## DNA mismatch repair protein MutL (mutL) in Bordetella pertussis [Q7W0A6]

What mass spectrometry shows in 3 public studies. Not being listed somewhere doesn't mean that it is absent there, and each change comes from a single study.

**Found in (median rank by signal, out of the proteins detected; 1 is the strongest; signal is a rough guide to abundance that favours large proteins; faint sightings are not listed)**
- cultured cells	#990 of 1900 (2 studies, 770 to 1200)

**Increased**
- hfq deletion vs wild type, both in iron-replete medium [Bordetella pertussis Tohama I cultured in Steiner-Scholte medium]: quantified only in hfq mutant iron-replete (n=4)
- hfq deletion vs wild type, both in iron-depleted medium [Bordetella pertussis Tohama I cultured in Steiner-Scholte medium]: 1.7x (n=4)
- iron-depleted vs iron-replete medium, hfq mutant [Bordetella pertussis Tohama I cultured in Steiner-Scholte medium]: 3.5x (n=4)